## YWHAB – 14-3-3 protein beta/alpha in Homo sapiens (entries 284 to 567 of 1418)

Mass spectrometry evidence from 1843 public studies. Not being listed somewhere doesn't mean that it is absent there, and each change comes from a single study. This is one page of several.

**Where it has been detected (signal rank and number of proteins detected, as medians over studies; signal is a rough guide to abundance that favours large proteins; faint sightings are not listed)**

• SKM-1 cells: rank 220 of 6000 (1 study)
• Huh1 cells: rank 220 of 5900 (2 studies, 60 to 380)
• THP-1 cells (Homo sapiens with Mycobacterium marinum): rank 160 of 3100 (1 study)
• SK-N-BE(2)-C cells: rank 200 of 4700 (1 study)
• A431/CCKBR cells: rank 170 of 3500 (1 study)
• HCT-15 cells: rank 220 of 5900 (2 studies, 95 to 360)
• substantia nigra: rank 170 of 3200 (4 studies, 39 to 220)
• OVSAHO cells: rank 210 of 5000 (1 study)
• C-33 A cells: rank 110 of 1400 (1 study)
• honeycomb cyst airway: rank 180 of 3500 (1 study)
• DAOY cells: rank 230 of 5900 (2 studies, 15 to 440)
• MCF7 cells: rank 190 of 4000 (38 studies, middle half 110 to 340)
• monocyte-derived mature dendritic cells: rank 180 of 3900 (1 study)
• SK-HEP-1 cells: rank 180 of 3600 (1 study)
• HUVEC: rank 230 of 6000 (7 studies, 9 to 1100)
• A549-ACE2 cells: rank 220 of 5700 (3 studies, 99 to 1200)
• keratinocytes: rank 190 of 4100 (6 studies, 74 to 560)
• PSN1 cells: rank 280 of 8900 (1 study)
• adipose tissue mast cells: rank 160 of 3000 (1 study)
• lung alveoli: rank 120 of 1700 (1 study)
• HepaRG cells: rank 140 of 2200 (3 studies, 120 to 730)
• THP-1 cells: rank 200 of 4400 (20 studies, middle half 180 to 300)
• colorectal adenoma: rank 220 of 5200 (2 studies, 190 to 240)
• epithelium overlying fibroblastic foci: rank 150 of 2500 (1 study)
• LS174T cells: rank 210 of 4700 (2 studies, 180 to 240)
• Capan-2 cells: rank 150 of 2400 (3 studies, 79 to 180)
• JeKo-1 cells: rank 230 of 5500 (1 study)
• HCA2 fibroblasts: rank 140 of 2000 (1 study)
• platelets: rank 170 of 3100 (7 studies, 31 to 480)
• high-grade glioma: rank 180 of 3500 (2 studies, 120 to 240)
• brain organoids (Homo sapiens with Oropouche virus): rank 220 of 5200 (1 study)
• pancreatic tumor epithelium: rank 180 of 3200 (1 study)
• HFF-1 cells: rank 210 of 4700 (4 studies, 24 to 250)
• MRC-5 cells (Homo sapiens with Simian adenovirus Y25 with Severe acute respiratory syndrome coronavirus 2): rank 240 of 5900 (1 study)
• ML-2 cells: rank 240 of 5800 (1 study)
• CCRF-CEM cells: rank 190 of 3600 (1 study)
• HEK293T cells (Homo sapiens with Human immunodeficiency virus 2): rank 90 of 820 (1 study)
• K562 cells: rank 240 of 5900 (24 studies, middle half 160 to 470)
• MDA-MB-231 cells: rank 200 of 4100 (40 studies, middle half 100 to 440)
• H9 embryonic stem cells: rank 210 of 4600 (1 study)
• ECRF24 cells: rank 180 of 3300 (1 study)
• cortical neurons: rank 150 of 2200 (1 study)
• coronary artery smooth muscle cells: rank 190 of 3600 (2 studies, 160 to 230)
• Ramos cells: rank 220 of 4500 (5 studies, 140 to 360)
• seminal vesicle: rank 140 of 1800 (1 study)
• pelvis: rank 240 of 5400 (1 study)
• SIG-M5 cells: rank 250 of 5800 (1 study)
• adrenal gland: rank 260 of 6300 (3 studies, 190 to 660)
• HEK293T cells: rank 230 of 5100 (48 studies, middle half 130 to 420)
• HSB-2 cells: rank 190 of 3300 (1 study)
• LOUCY cells: rank 200 of 3600 (1 study)
• A549 cells (Homo sapiens with Influenza A virus): rank 280 of 7100 (4 studies, 170 to 2100)
• ChiPS4 cells: rank 200 of 3900 (1 study)
• occipital cortex: rank 200 of 3800 (1 study)
• CD34+ hematopoietic stem/progenitor cells: rank 280 of 7000 (1 study)
• HepG2 cells: rank 260 of 5800 (21 studies, middle half 120 to 390)
• esophageal epithelium: rank 170 of 2500 (1 study)
• endometrial stromal cells: rank 120 of 1300 (1 study)
• neural progenitor cells: rank 260 of 5700 (5 studies, 12 to 610)
• CD4+CCR6+ T cells: rank 240 of 5000 (1 study)
• RPE1 cells: rank 180 of 3000 (6 studies, 100 to 1400)
• melanoma: rank 290 of 7300 (3 studies, 270 to 440)
• peripheral blood leukemia cells: rank 260 of 5600 (3 studies, 230 to 410)
• liver sinusoidal endothelial cells: rank 280 of 6800 (1 study)
• infrarenal aorta: rank 160 of 2300 (1 study)
• ALL-SIL cells: rank 200 of 3300 (1 study)
• ABC-1 cells: rank 200 of 3300 (1 study)
• 1321N1 cells: rank 360 of 11000 (1 study)
• pancreatic tumor: rank 240 of 5100 (4 studies, 190 to 350)
• hematopoietic stem cells: rank 200 of 3500 (1 study)
• cultured adipocytes: rank 270 of 6000 (1 study)
• blood platelets: rank 170 of 2600 (4 studies, 130 to 540)
• SW48 cells: rank 200 of 3400 (1 study)
• fibroblastic foci: rank 150 of 2000 (2 studies, 150 to 160)
• DLD-1 cells: rank 210 of 3800 (9 studies, middle half 160 to 300)
• bronchial epithelial cells (Homo sapiens with Severe acute respiratory syndrome-related coronavirus): rank 260 of 5400 (1 study)
• MM6 cells: rank 270 of 5900 (1 study)
• temporal lobe: rank 220 of 3800 (1 study)
• ME-1 cells: rank 270 of 5800 (1 study)
• BE(2)-C cells: rank 260 of 5400 (2 studies, 210 to 310)
• SD-1 cells: rank 270 of 5700 (1 study)
• mature scar: rank 130 of 1400 (1 study)
• lymph node: rank 160 of 2000 (1 study)
• HPNE cells: rank 180 of 2600 (2 studies, 96 to 270)
• THP-1 cells (Homo sapiens with Semliki Forest virus): rank 250 of 4900 (1 study)
• bronchial epithelial cells: rank 220 of 3700 (3 studies, 170 to 290)
• iPSC-derived midbrain progenitor cells: rank 290 of 6700 (1 study)
• MOLT-4 cells: rank 270 of 5600 (2 studies, 230 to 300)
• RPTEC/TERT1 cells: rank 210 of 3300 (2 studies, 140 to 280)
• cerebral cortex: rank 240 of 4600 (6 studies, 94 to 630)
• skull: rank 230 of 4200 (2 studies, 200 to 270)
• HPB-ALL cells: rank 200 of 3200 (1 study)
• subcutaneous adipose tissue: rank 200 of 3100 (4 studies, 91 to 270)
• MCF10A cells: rank 210 of 3400 (11 studies, middle half 140 to 310)
• glomerulus: rank 150 of 1600 (6 studies, 120 to 390)
• NCI-H1568 cells: rank 300 of 7200 (1 study)
• lung tumor: rank 250 of 4700 (5 studies, 41 to 580)
• CD34+ bone marrow cells: rank 230 of 4100 (1 study)
• bronchial epithelial cells (Homo sapiens with Severe acute respiratory syndrome coronavirus 2): rank 260 of 5400 (1 study)
• amygdala: rank 150 of 1700 (1 study)
• HD-MB03 cells: rank 240 of 4300 (2 studies, 230 to 250)
• CaOV3 cells: rank 260 of 5000 (1 study)
• differentiated neurons: rank 210 of 3200 (1 study)
• HPAC cells: rank 180 of 2400 (3 studies, 96 to 580)
• aortic valve: rank 230 of 3800 (1 study)
• prefrontal cortex: rank 150 of 1600 (3 studies, 100 to 350)
• HBEC3-KT cells: rank 250 of 4600 (1 study)
• colon submucosa/wall: rank 200 of 3000 (1 study)
• HEK293T cells (Homo sapiens with Human immunodeficiency virus 1): rank 100 of 800 (1 study)
• P12-ICHIKAWA cells: rank 210 of 3300 (1 study)
• HT-29 cells: rank 310 of 7100 (6 studies, 23 to 1200)
• UM-UC-3 cells: rank 240 of 4100 (2 studies, 180 to 290)
• NUGC cells: rank 180 of 2200 (1 study)
• 92-1 cells: rank 200 of 2900 (1 study)
• small airway: rank 190 of 2600 (1 study)
• breast tumor: rank 230 of 3700 (8 studies, middle half 170 to 330)
• NCM460 cells: rank 140 of 1300 (1 study)
• UT-7 cells: rank 290 of 5900 (1 study)
• trophectoderm stem cells: rank 210 of 3000 (1 study)
• tear fluid: rank 190 of 2400 (7 studies, 79 to 490)
• SGBS preadipocytes: rank 200 of 2600 (1 study)
• U937 cells: rank 280 of 5400 (6 studies, 47 to 970)
• cortical organoids: rank 270 of 4800 (5 studies, 93 to 1100)
• SUP-T1 cells: rank 200 of 2700 (2 studies, 180 to 220)
• NIH:OVCAR-3 cells: rank 270 of 4900 (1 study)
• C-28/I2 cells: rank 240 of 3800 (1 study)
• SK-N-BE(2) cells: rank 310 of 6600 (2 studies, 180 to 450)
• colon: rank 260 of 4300 (9 studies, middle half 200 to 330)
• DKFZ-BT40 cells: rank 290 of 5600 (1 study)
• KARPAS-45 cells: rank 230 of 3400 (1 study)
• HEK293 cells: rank 280 of 5200 (53 studies, middle half 150 to 370)
• brown adipocytes: rank 220 of 3100 (1 study)
• HCC827 cells: rank 260 of 4500 (2 studies, 100 to 430)
• cerebellum: rank 240 of 3700 (5 studies, 110 to 350)
• ACHN cells: rank 230 of 3400 (1 study)
• skin dermal-epidermal junction: rank 120 of 920 (1 study)
• aortic smooth muscle cells: rank 290 of 5300 (1 study)
• glioblastoma tumor: rank 220 of 3100 (1 study)
• iPSC-derived cortical neurons: rank 300 of 5500 (2 studies, 200 to 390)
• articular cartilage: rank 250 of 3800 (2 studies, 160 to 330)
• gingival epithelial cells: rank 140 of 1100 (1 study)
• gastric cancer cell lines: rank 350 of 7500 (1 study)
• iPSC-derived dopaminergic neurons: rank 380 of 8800 (1 study)
• RS4;11 cells: rank 310 of 5800 (1 study)
• SK-OV-3 cells: rank 240 of 3400 (6 studies, 130 to 580)
• sonicate fluid: rank 170 of 1900 (2 studies, 120 to 230)
• WM239A cells: rank 340 of 7200 (1 study)
• myoblasts: rank 210 of 2700 (2 studies, 110 to 300)
• RT-112 cells: rank 210 of 2600 (2 studies, 200 to 210)
• skin-derived mast cells: rank 260 of 4100 (1 study)
• skin fibroblasts: rank 260 of 3900 (10 studies, middle half 180 to 410)
• iPSC-derived myoblasts: rank 310 of 5700 (1 study)
• BJ-5ta cells: rank 330 of 6400 (1 study)
• LN-229 cells: rank 180 of 2000 (2 studies, 180 to 190)
• pancreatic stroma: rank 180 of 2000 (1 study)
• reticulocytes: rank 140 of 1200 (1 study)
• MUTZ-3 cells: rank 270 of 4200 (1 study)
• Caki-2 cells: rank 190 of 2100 (2 studies, 180 to 190)
• coronary artery endothelial cells: rank 260 of 3900 (4 studies, 80 to 580)
• lung: rank 230 of 3100 (11 studies, middle half 160 to 340)
• low-density neutrophils: rank 240 of 3200 (1 study)
• anterior lens capsule: rank 310 of 5500 (1 study)
• amnion: rank 190 of 2100 (1 study)
• VM-Cub-1 cells: rank 210 of 2400 (1 study)
• ovary: rank 250 of 3600 (2 studies, 120 to 390)
• melanoma tumor: rank 220 of 2700 (1 study)
• lung adenocarcinoma cells: rank 320 of 5600 (3 studies, 39 to 950)
• KG-1 cells: rank 330 of 6000 (1 study)
• upper respiratory tract swabs (Homo sapiens with Severe acute respiratory syndrome coronavirus 2): rank 150 of 1200 (1 study)
• MOLT-16 cells: rank 250 of 3400 (1 study)
• HT-1080 cells: rank 300 of 5000 (5 studies, 170 to 380)
• bile: rank 190 of 2000 (2 studies, 140 to 240)
• RKO cells: rank 310 of 5200 (9 studies, middle half 200 to 580)
• LS180 cells: rank 450 of 11000 (1 study)
• lymph node perfusate: rank 170 of 1500 (1 study)
• stem cell-derived cardiomyocyte aggregates: rank 270 of 4000 (1 study)
• HAP1 cells: rank 360 of 7000 (12 studies, middle half 270 to 1200)
• HFF-1 cells (Homo sapiens with Monkeypox virus): rank 240 of 3000 (1 study)
• gingiva: rank 160 of 1400 (1 study)
• thyroid: rank 190 of 1900 (3 studies, 23 to 240)
• CD8+ CAR-T cells: rank 350 of 6400 (1 study)
• NCI-H1975 cells: rank 320 of 5500 (2 studies, 120 to 530)
• rectal cancer: rank 280 of 4000 (1 study)
• bone marrow mesenchymal stromal cells: rank 310 of 4800 (2 studies, 200 to 420)
• AML blasts: rank 340 of 5800 (2 studies, 180 to 500)
• cardiac fibroblasts: rank 250 of 3200 (2 studies, 240 to 260)
• liver endothelial cells: rank 410 of 8400 (1 study)
• paraganglioma: rank 260 of 3500 (1 study)
• abdominal aorta: rank 110 of 600 (1 study)
• U2OS cells: rank 310 of 4800 (20 studies, middle half 150 to 590)
• WaGa cells (Homo sapiens with Merkel cell polyomavirus): rank 290 of 4200 (1 study)
• synovial fibroblasts: rank 210 of 2200 (3 studies, 110 to 440)
• organotypic epidermis: rank 370 of 6700 (1 study)
• white matter: rank 200 of 2000 (6 studies, 51 to 550)
• NT2-D1 cells: rank 320 of 4800 (1 study)
• LN-18 cells: rank 220 of 2300 (1 study)
• vertebra bone marrow: rank 340 of 5400 (1 study)
• lung endothelial cells: rank 420 of 8500 (1 study)
• iPSC-derived cardiomyocyte differentiation culture: rank 300 of 4400 (1 study)
• CD8+ T cell clones: rank 240 of 2800 (1 study)
• alveoli: rank 170 of 1400 (1 study)
• kidney: rank 240 of 2700 (10 studies, middle half 170 to 290)
• colon organoids: rank 270 of 3300 (3 studies, 43 to 420)
• LM3 cells: rank 340 of 5300 (1 study)
• 22Rv1 cells: rank 330 of 5100 (9 studies, middle half 250 to 400)
• RD cells: rank 410 of 7700 (2 studies, 30 to 790)
• cardiac endothelial cells: rank 430 of 8400 (1 study)
• A549 cells: rank 370 of 6200 (33 studies, middle half 130 to 620)
• hepatocyte-like cells: rank 270 of 3300 (1 study)
• MDA-MB-415 cells: rank 300 of 4000 (1 study)
• urinary bladder: rank 260 of 3100 (2 studies, 110 to 420)
• HaCaT cells (Homo sapiens with Human alphaherpesvirus 1): rank 360 of 5800 (1 study)
• DKFZ-BT66 cells: rank 360 of 5700 (1 study)
• HaCaT cells: rank 230 of 2300 (10 studies, middle half 170 to 350)
• thyroid gland: rank 300 of 4000 (3 studies, 110 to 380)
• glomeruli: rank 130 of 790 (5 studies, 66 to 250)
• MDA-MB-436 cells: rank 190 of 1600 (1 study)
• MDA-MB-468 cells: rank 360 of 5600 (5 studies, 180 to 1600)
• SU-DIPGXIII cells: rank 240 of 2600 (1 study)
• 2102Ep cells: rank 270 of 3200 (1 study)
• HCT116 cells: rank 340 of 5100 (34 studies, middle half 250 to 540)
• PeTa cells: rank 290 of 3700 (1 study)
• Kasumi-1 cells: rank 320 of 4500 (3 studies, 160 to 380)
• C1R cells: rank 230 of 2200 (1 study)
• acute myeloid leukemia cells: rank 320 of 4300 (1 study)
• U-87 MG cells: rank 350 of 5200 (4 studies, 88 to 2000)
• foreskin fibroblasts: rank 260 of 3000 (3 studies, 130 to 1500)
• colon cancer cells: rank 380 of 6100 (1 study)
• brain endothelial cells: rank 450 of 8500 (1 study)
• induced pluripotent stem cells: rank 410 of 7000 (20 studies, middle half 240 to 720)
• tear fluid and conjunctival cells: rank 160 of 1100 (1 study)
• fibroblasts (Homo sapiens with human cytomegalovirus): rank 400 of 6600 (1 study)
• bone marrow reticulocytes: rank 200 of 1700 (1 study)
• meibomian gland carcinoma cells: rank 300 of 3800 (1 study)
• nasal secretions: rank 180 of 1400 (1 study)
• H226 cells: rank 280 of 3100 (1 study)
• imBMEP-A cells: rank 290 of 3500 (1 study)
• MDA-MB-435 cells: rank 220 of 2000 (1 study)
• thrombus: rank 210 of 1800 (2 studies, 180 to 240)
• KBM-7 cells: rank 430 of 7500 (1 study)
• urothelial tumor cells: rank 300 of 3700 (1 study)
• prostate cancer organoids: rank 420 of 7100 (1 study)
• intermediate monocytes: rank 320 of 4100 (1 study)
• telencephalic organoids: rank 380 of 5900 (1 study)
• blood outgrowth endothelial cells: rank 460 of 8300 (1 study)
• exocrine pancreas parenchyma: rank 250 of 2500 (1 study)
• gingival crevicular fluid: rank 150 of 880 (1 study)
• bronchoalveolar lavage fluid (Homo sapiens with Severe acute respiratory syndrome coronavirus 2): rank 140 of 720 (1 study)
• HL-60 cells: rank 340 of 4600 (6 studies, 120 to 1700)
• SCC13 cells: rank 330 of 4400 (1 study)
• differentiated neural progenitor cells: rank 390 of 5900 (1 study)
• pericytes (Homo sapiens with Severe acute respiratory syndrome coronavirus 2): rank 410 of 6500 (1 study)
• primary hepatocytes: rank 360 of 4900 (3 studies, 230 to 730)
• proximal colon: rank 200 of 1600 (1 study)
• terminal ileum: rank 200 of 1500 (1 study)
• fibroblasts: rank 390 of 5700 (6 studies, 33 to 1300)
• bronchoalveolar lavage fluid: rank 220 of 1800 (5 studies, 110 to 450)
• dermal microvascular endothelial cells: rank 420 of 6700 (2 studies, 18 to 820)
• prostate: rank 260 of 2500 (5 studies, 110 to 550)
• red blood cells: rank 120 of 520 (8 studies, middle half 110 to 130)
• glioblastoma stem cells: rank 280 of 2900 (2 studies, 160 to 400)
• epidermal keratinocytes: rank 280 of 2900 (3 studies, 82 to 980)
• neurons: rank 390 of 5800 (1 study)
• PEER cells: rank 300 of 3400 (1 study)
• olfactory neuroepithelial cells: rank 280 of 2900 (1 study)
• SK-N-SH cells (Homo sapiens with West Nile virus): rank 290 of 3200 (1 study)
• MSTO-211H spheroids: rank 99 of 360 (1 study)
• iPSC-derived cardiomyocytes: rank 350 of 4600 (8 studies, middle half 290 to 410)
• SK-N-SH cells (Homo sapiens with Japanese encephalitis virus): rank 290 of 3200 (1 study)
• pancreatic tumor stroma: rank 230 of 1900 (1 study)
• C3A cells: rank 310 of 3400 (1 study)
• distal colon: rank 210 of 1600 (1 study)
• Caki-1 cells: rank 250 of 2200 (3 studies, 200 to 440)
• ileal surface epithelium: rank 170 of 1100 (1 study)
• Calu-3 cells (Homo sapiens with Severe acute respiratory syndrome coronavirus 2): rank 450 of 7400 (4 studies, 57 to 1200)
• heart: rank 280 of 2800 (5 studies, 140 to 710)
• kidney endothelial cells: rank 490 of 8500 (1 study)
• retina: rank 340 of 4100 (2 studies, 110 to 570)
• sweat: rank 160 of 920 (2 studies)
• articular chondrocytes: rank 340 of 4000 (2 studies, 60 to 610)
• AMO-1 cells: rank 330 of 3900 (2 studies, 140 to 530)
• colon mucosa: rank 330 of 3700 (4 studies, 160 to 440)
• bone marrow stromal stem cells: rank 330 of 3700 (1 study)
• myoblasts (Homo sapiens with Zika virus): rank 310 of 3300 (1 study)